Title: Mytilus galloprovincialis ATP synthase subunit b (MGAL_10B016461)

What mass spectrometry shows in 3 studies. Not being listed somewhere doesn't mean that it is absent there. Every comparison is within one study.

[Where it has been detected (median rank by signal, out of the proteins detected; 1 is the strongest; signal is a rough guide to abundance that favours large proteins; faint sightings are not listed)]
* oocytes  #97 of 2700 (1 study)
* gill  #340 of 3600 (1 study)
* hemocytes  #500 of 1100 (1 study)